**PE 20:4_19:0**

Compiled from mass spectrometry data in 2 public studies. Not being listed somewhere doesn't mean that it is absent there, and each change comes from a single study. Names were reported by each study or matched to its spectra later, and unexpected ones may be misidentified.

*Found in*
  blood serum (Mus musculus)  1 study
  feces (Mus musculus)  1 study
  CD8+ T cells (Mus musculus)  1 study

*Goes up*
  low-fiber purified diet vs chow, both with anti-PD-1 [serum of female C57BL/6J mice bearing subcutaneous tumors]: 2-fold (n=8)

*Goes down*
  grain-based chow vs low-fiber purified diet, both with anti-PD-1 [feces of female C57BL/6J mice bearing subcutaneous tumors]: 46-fold (n=6)
  high-cellulose purified diet with 8% inulin vs low-fiber purified diet, both with anti-PD-1 [feces of female C57BL/6J mice bearing subcutaneous tumors]: 4.3-fold (n=6)